I79_014432 (F-actin-capping protein subunit beta), Cricetulus griseus

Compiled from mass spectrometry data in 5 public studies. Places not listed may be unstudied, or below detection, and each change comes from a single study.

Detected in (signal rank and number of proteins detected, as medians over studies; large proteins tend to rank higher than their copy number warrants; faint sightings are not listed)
CHO-K1 cells; no. 300 of 4400 (3 studies, 290 to 380)
CHO-K1GS cells; no. 840 of 4700 (1 study)

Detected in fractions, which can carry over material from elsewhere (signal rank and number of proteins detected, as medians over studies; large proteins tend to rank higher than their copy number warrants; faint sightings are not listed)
CHO cells, culture medium; no. 230 of 1400 (1 study)
CHO cells, subcellular fractions pooled; no. 440 of 4600 (1 study)